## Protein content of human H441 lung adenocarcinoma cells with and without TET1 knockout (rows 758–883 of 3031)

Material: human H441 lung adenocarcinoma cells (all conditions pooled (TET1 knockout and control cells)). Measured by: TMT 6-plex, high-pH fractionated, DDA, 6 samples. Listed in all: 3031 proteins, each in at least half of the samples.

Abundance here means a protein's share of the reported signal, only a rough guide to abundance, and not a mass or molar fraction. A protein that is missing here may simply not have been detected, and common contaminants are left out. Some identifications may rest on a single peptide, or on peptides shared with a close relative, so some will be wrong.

{"Rank": 758, "Gene": "PSMD3", "Protein": "26S proteasome non-ATPase regulatory subunit 3", "Amount (ppm)": 170}
{"Rank": 759, "Gene": "PNN", "Protein": "Pinin", "Amount (ppm)": 170}
{"Rank": 760, "Gene": "GAR1", "Protein": "H/ACA ribonucleoprotein complex subunit 1", "Amount (ppm)": 170}
{"Rank": 761, "Gene": "ALDH9A1", "Protein": "4-trimethylaminobutyraldehyde dehydrogenase", "Amount (ppm)": 170}
{"Rank": 762, "Gene": "MIA3", "Protein": "Transport and Golgi organization protein 1 homolog", "Amount (ppm)": 170}
{"Rank": 763, "Gene": "BUB3", "Protein": "Mitotic checkpoint protein BUB3", "Amount (ppm)": 170}
{"Rank": 764, "Gene": "CRYBG1", "Protein": "Beta/gamma crystallin domain-containing protein 1", "Amount (ppm)": 170}
{"Rank": 765, "Gene": "SART1", "Protein": "U4/U6.U5 tri-snRNP-associated protein 1", "Amount (ppm)": 170}
{"Rank": 766, "Gene": "RPL5", "Protein": "Large ribosomal subunit protein uL18", "Amount (ppm)": 170}
{"Rank": 767, "Gene": "CLPX", "Protein": "ATP-dependent clpX-like chaperone, mitochondrial", "Amount (ppm)": 170}
{"Rank": 768, "Gene": "UQCRH", "Protein": "Cytochrome b-c1 complex subunit 6, mitochondrial", "Amount (ppm)": 170}
{"Rank": 769, "Gene": "APP", "Protein": "Amyloid-beta precursor protein", "Amount (ppm)": 170}
{"Rank": 770, "Gene": "LYN", "Protein": "Tyrosine-protein kinase Lyn", "Amount (ppm)": 170}
{"Rank": 771, "Gene": "VAT1", "Protein": "Synaptic vesicle membrane protein VAT-1 homolog", "Amount (ppm)": 170}
{"Rank": 772, "Gene": "DHRS7", "Protein": "Dehydrogenase/reductase SDR family member 7", "Amount (ppm)": 170}
{"Rank": 773, "Gene": "PSMA4", "Protein": "Proteasome subunit alpha type-4", "Amount (ppm)": 170}
{"Rank": 774, "Gene": "USO1", "Protein": "General vesicular transport factor p115", "Amount (ppm)": 170}
{"Rank": 775, "Gene": "MARCKSL1", "Protein": "MARCKS-related protein", "Amount (ppm)": 170}
{"Rank": 776, "Gene": "NDUFS1", "Protein": "NADH-ubiquinone oxidoreductase 75 kDa subunit, mitochondrial", "Amount (ppm)": 170}
{"Rank": 777, "Gene": "PTTG1IP", "Protein": "Pituitary tumor-transforming gene 1 protein-interacting protein", "Amount (ppm)": 170}
{"Rank": 778, "Gene": "TXNDC17", "Protein": "Thioredoxin domain-containing protein 17", "Amount (ppm)": 170}
{"Rank": 779, "Gene": "NDUFA6", "Protein": "NADH dehydrogenase [ubiquinone] 1 alpha subcomplex subunit 6", "Amount (ppm)": 160}
{"Rank": 780, "Gene": "SLC7A11", "Protein": "Cystine/glutamate transporter", "Amount (ppm)": 160}
{"Rank": 781, "Gene": "FKBP3", "Protein": "Peptidyl-prolyl cis-trans isomerase FKBP3", "Amount (ppm)": 160}
{"Rank": 782, "Gene": "SUN2", "Protein": "SUN domain-containing protein 2", "Amount (ppm)": 160}
{"Rank": 783, "Gene": "PGAM1", "Protein": "Phosphoglycerate mutase 1", "Amount (ppm)": 160}
{"Rank": 784, "Gene": "PRPF40A", "Protein": "Pre-mRNA-processing factor 40 homolog A", "Amount (ppm)": 160}
{"Rank": 785, "Gene": "CCT4", "Protein": "T-complex protein 1 subunit delta", "Amount (ppm)": 160}
{"Rank": 786, "Gene": "PDP1", "Protein": "[Pyruvate dehydrogenase [acetyl-transferring]]-phosphatase 1, mitochondrial", "Amount (ppm)": 160}
{"Rank": 787, "Gene": "CLINT1", "Protein": "Clathrin interactor 1", "Amount (ppm)": 160}
{"Rank": 788, "Gene": "SCAMP2", "Protein": "Secretory carrier-associated membrane protein 2", "Amount (ppm)": 160}
{"Rank": 789, "Gene": "SMU1", "Protein": "WD40 repeat-containing protein SMU1", "Amount (ppm)": 160}
{"Rank": 790, "Gene": "PSMA3", "Protein": "Proteasome subunit alpha type-3", "Amount (ppm)": 160}
{"Rank": 791, "Gene": "SRSF10", "Protein": "Serine/arginine-rich splicing factor 10", "Amount (ppm)": 160}
{"Rank": 792, "Gene": "PKP3", "Protein": "Plakophilin-3", "Amount (ppm)": 160}
{"Rank": 793, "Gene": "SPCS3", "Protein": "Signal peptidase complex subunit 3", "Amount (ppm)": 160}
{"Rank": 794, "Gene": "SNRPD1", "Protein": "Small nuclear ribonucleoprotein Sm D1", "Amount (ppm)": 160}
{"Rank": 795, "Gene": "PSMC2", "Protein": "26S proteasome regulatory subunit 7", "Amount (ppm)": 160}
{"Rank": 796, "Gene": "TOR1AIP1", "Protein": "Torsin-1A-interacting protein 1", "Amount (ppm)": 160}
{"Rank": 797, "Gene": "ANXA4", "Protein": "Annexin A4", "Amount (ppm)": 160}
{"Rank": 798, "Gene": "COX6C", "Protein": "Cytochrome c oxidase subunit 6C", "Amount (ppm)": 160}
{"Rank": 799, "Gene": "TOLLIP", "Protein": "Toll-interacting protein", "Amount (ppm)": 160}
{"Rank": 800, "Gene": "CD99", "Protein": "CD99 antigen", "Amount (ppm)": 160}
{"Rank": 801, "Gene": "CAND1", "Protein": "Cullin-associated NEDD8-dissociated protein 1", "Amount (ppm)": 160}
{"Rank": 802, "Gene": "CDH1", "Protein": "Cadherin-1", "Amount (ppm)": 160}
{"Rank": 803, "Gene": "LBR", "Protein": "Delta(14)-sterol reductase LBR", "Amount (ppm)": 160}
{"Rank": 804, "Gene": "EIF2S3", "Protein": "Eukaryotic translation initiation factor 2 subunit 3", "Amount (ppm)": 160}
{"Rank": 805, "Gene": "HMGN4", "Protein": "High mobility group nucleosome-binding domain-containing protein 4", "Amount (ppm)": 160}
{"Rank": 806, "Gene": "PGD", "Protein": "6-phosphogluconate dehydrogenase, decarboxylating", "Amount (ppm)": 160}
{"Rank": 807, "Gene": "SMARCC2", "Protein": "SWI/SNF complex subunit SMARCC2", "Amount (ppm)": 160}
{"Rank": 808, "Gene": "SART3", "Protein": "Spliceosome associated factor 3, U4/U6 recycling protein", "Amount (ppm)": 160}
{"Rank": 809, "Gene": "SMARCE1", "Protein": "SWI/SNF-related matrix-associated actin-dependent regulator of chromatin subfamily E member 1", "Amount (ppm)": 160}
{"Rank": 810, "Gene": "ARF4", "Protein": "ADP-ribosylation factor 4", "Amount (ppm)": 160}
{"Rank": 811, "Gene": "TMED5", "Protein": "Transmembrane emp24 domain-containing protein 5", "Amount (ppm)": 160}
{"Rank": 812, "Gene": "SOD2", "Protein": "Superoxide dismutase [Mn], mitochondrial", "Amount (ppm)": 160}
{"Rank": 813, "Gene": "CD109", "Protein": "CD109 antigen", "Amount (ppm)": 160}
{"Rank": 814, "Gene": "CACYBP", "Protein": "Calcyclin-binding protein", "Amount (ppm)": 150}
{"Rank": 815, "Gene": "PSMC4", "Protein": "26S proteasome regulatory subunit 6B", "Amount (ppm)": 150}
{"Rank": 816, "Gene": "DSTN", "Protein": "Destrin", "Amount (ppm)": 150}
{"Rank": 817, "Gene": "PDCD11", "Protein": "Protein RRP5 homolog", "Amount (ppm)": 150}
{"Rank": 818, "Gene": "NPEPPS", "Protein": "Puromycin-sensitive aminopeptidase", "Amount (ppm)": 150}
{"Rank": 819, "Gene": "TLN1", "Protein": "Talin-1", "Amount (ppm)": 150}
{"Rank": 820, "Gene": "AGPS", "Protein": "Alkyldihydroxyacetonephosphate synthase, peroxisomal", "Amount (ppm)": 150}
{"Rank": 821, "Gene": "HSP90AB4P", "Protein": "Putative heat shock protein HSP 90-beta 4", "Amount (ppm)": 150}
{"Rank": 822, "Gene": "RPL37", "Protein": "Large ribosomal subunit protein eL37", "Amount (ppm)": 150}
{"Rank": 823, "Gene": "TXNL4A", "Protein": "Thioredoxin-like protein 4A", "Amount (ppm)": 150}
{"Rank": 824, "Gene": "MRPL1", "Protein": "Large ribosomal subunit protein uL1m", "Amount (ppm)": 150}
{"Rank": 825, "Gene": "USP7", "Protein": "Ubiquitin carboxyl-terminal hydrolase 7", "Amount (ppm)": 150}
{"Rank": 826, "Gene": "SLC25A4", "Protein": "ADP/ATP translocase 1", "Amount (ppm)": 150}
{"Rank": 827, "Gene": "GTF2I", "Protein": "General transcription factor II-I", "Amount (ppm)": 150}
{"Rank": 828, "Gene": "SDF4", "Protein": "45 kDa calcium-binding protein", "Amount (ppm)": 150}
{"Rank": 829, "Gene": "RPS27", "Protein": "Small ribosomal subunit protein eS27", "Amount (ppm)": 150}
{"Rank": 830, "Gene": "IDH2", "Protein": "Isocitrate dehydrogenase [NADP], mitochondrial", "Amount (ppm)": 150}
{"Rank": 831, "Gene": "IFI16", "Protein": "Gamma-interferon-inducible protein 16", "Amount (ppm)": 150}
{"Rank": 832, "Gene": "SERPINB1", "Protein": "Leukocyte elastase inhibitor", "Amount (ppm)": 150}
{"Rank": 833, "Gene": "STBD1", "Protein": "Starch-binding domain-containing protein 1", "Amount (ppm)": 150}
{"Rank": 834, "Gene": "SUMO2", "Protein": "Small ubiquitin-related modifier 2", "Amount (ppm)": 150}
{"Rank": 835, "Gene": "B4GALT1", "Protein": "Beta-1,4-galactosyltransferase 1", "Amount (ppm)": 150}
{"Rank": 836, "Gene": "CD63", "Protein": "CD63 antigen", "Amount (ppm)": 150}
{"Rank": 837, "Gene": "ATP5PD", "Protein": "ATP synthase peripheral stalk subunit d, mitochondrial", "Amount (ppm)": 150}
{"Rank": 838, "Gene": "GLO1", "Protein": "Lactoylglutathione lyase", "Amount (ppm)": 150}
{"Rank": 839, "Gene": "RAB18", "Protein": "Ras-related protein Rab-18", "Amount (ppm)": 150}
{"Rank": 840, "Gene": "RPL36A", "Protein": "Large ribosomal subunit protein eL42", "Amount (ppm)": 150}
{"Rank": 841, "Gene": "NDUFA4", "Protein": "Cytochrome c oxidase subunit NDUFA4", "Amount (ppm)": 150}
{"Rank": 842, "Gene": "CYB5R1", "Protein": "NADH-cytochrome b5 reductase 1", "Amount (ppm)": 150}
{"Rank": 843, "Gene": "CPOX", "Protein": "Oxygen-dependent coproporphyrinogen-III oxidase, mitochondrial", "Amount (ppm)": 150}
{"Rank": 844, "Gene": "UGDH", "Protein": "UDP-glucose 6-dehydrogenase", "Amount (ppm)": 150}
{"Rank": 845, "Gene": "DDX23", "Protein": "Probable ATP-dependent RNA helicase DDX23", "Amount (ppm)": 150}
{"Rank": 846, "Gene": "RDX", "Protein": "Radixin", "Amount (ppm)": 150}
{"Rank": 847, "Gene": "AP1B1", "Protein": "AP-1 complex subunit beta-1", "Amount (ppm)": 140}
{"Rank": 848, "Gene": "TFAM", "Protein": "Transcription factor A, mitochondrial", "Amount (ppm)": 140}
{"Rank": 849, "Gene": "MPRIP", "Protein": "Myosin phosphatase Rho-interacting protein", "Amount (ppm)": 140}
{"Rank": 850, "Gene": "RPS26", "Protein": "Small ribosomal subunit protein eS26", "Amount (ppm)": 140}
{"Rank": 851, "Gene": "CBX1", "Protein": "Chromobox protein homolog 1", "Amount (ppm)": 140}
{"Rank": 852, "Gene": "PGAM5", "Protein": "Serine/threonine-protein phosphatase PGAM5, mitochondrial", "Amount (ppm)": 140}
{"Rank": 853, "Gene": "SP100", "Protein": "Nuclear autoantigen Sp-100", "Amount (ppm)": 140}
{"Rank": 854, "Gene": "NUP153", "Protein": "Nuclear pore complex protein Nup153", "Amount (ppm)": 140}
{"Rank": 855, "Gene": "PEX14", "Protein": "Peroxisomal membrane protein PEX14", "Amount (ppm)": 140}
{"Rank": 856, "Gene": "ANXA3", "Protein": "Annexin A3", "Amount (ppm)": 140}
{"Rank": 857, "Gene": "SLIRP", "Protein": "SRA stem-loop-interacting RNA-binding protein, mitochondrial", "Amount (ppm)": 140}
{"Rank": 858, "Gene": "PTCD3", "Protein": "Small ribosomal subunit protein mS39", "Amount (ppm)": 140}
{"Rank": 859, "Gene": "SRSF5", "Protein": "Serine/arginine-rich splicing factor 5", "Amount (ppm)": 140}
{"Rank": 860, "Gene": "BRIX1", "Protein": "Ribosome biogenesis protein BRX1 homolog", "Amount (ppm)": 140}
{"Rank": 861, "Gene": "G6PD", "Protein": "Glucose-6-phosphate 1-dehydrogenase", "Amount (ppm)": 140}
{"Rank": 862, "Gene": "API5", "Protein": "Apoptosis inhibitor 5", "Amount (ppm)": 140}
{"Rank": 863, "Gene": "OPA1", "Protein": "Dynamin-like GTPase OPA1, mitochondrial", "Amount (ppm)": 140}
{"Rank": 864, "Gene": "XRN2", "Protein": "5'-3' exoribonuclease 2", "Amount (ppm)": 140}
{"Rank": 865, "Gene": "G3BP1", "Protein": "Ras GTPase-activating protein-binding protein 1", "Amount (ppm)": 140}
{"Rank": 866, "Gene": "OGDH", "Protein": "2-oxoglutarate dehydrogenase complex component E1", "Amount (ppm)": 140}
{"Rank": 867, "Gene": "MCM5", "Protein": "DNA replication licensing factor MCM5", "Amount (ppm)": 140}
{"Rank": 868, "Gene": "NDUFV1", "Protein": "NADH dehydrogenase [ubiquinone] flavoprotein 1, mitochondrial", "Amount (ppm)": 140}
{"Rank": 869, "Gene": "ACLY", "Protein": "ATP-citrate synthase", "Amount (ppm)": 140}
{"Rank": 870, "Gene": "DDB1", "Protein": "DNA damage-binding protein 1", "Amount (ppm)": 140}
{"Rank": 871, "Gene": "SF1", "Protein": "Splicing factor 1", "Amount (ppm)": 140}
{"Rank": 872, "Gene": "AP2M1", "Protein": "AP-2 complex subunit mu", "Amount (ppm)": 140}
{"Rank": 873, "Gene": "PSMB7", "Protein": "Proteasome subunit beta type-7", "Amount (ppm)": 140}
{"Rank": 874, "Gene": "COX5A", "Protein": "Cytochrome c oxidase subunit 5A, mitochondrial", "Amount (ppm)": 140}
{"Rank": 875, "Gene": "FAF2", "Protein": "FAS-associated factor 2", "Amount (ppm)": 140}
{"Rank": 876, "Gene": "PC", "Protein": "Pyruvate carboxylase, mitochondrial", "Amount (ppm)": 130}
{"Rank": 877, "Gene": "MYBBP1A", "Protein": "Myb-binding protein 1A", "Amount (ppm)": 130}
{"Rank": 878, "Gene": "SMARCA5", "Protein": "SWI/SNF-related matrix-associated actin-dependent regulator of chromatin subfamily A member 5", "Amount (ppm)": 130}
{"Rank": 879, "Gene": "CHD4", "Protein": "Chromodomain-helicase-DNA-binding protein 4", "Amount (ppm)": 130}
{"Rank": 880, "Gene": "CSTF2", "Protein": "Cleavage stimulation factor subunit 2", "Amount (ppm)": 130}
{"Rank": 881, "Gene": "MPHOSPH10", "Protein": "U3 small nucleolar ribonucleoprotein protein MPP10", "Amount (ppm)": 130}
{"Rank": 882, "Gene": "PSMA6", "Protein": "Proteasome subunit alpha type-6", "Amount (ppm)": 130}
{"Rank": 883, "Gene": "MOV10", "Protein": "Helicase MOV-10", "Amount (ppm)": 130}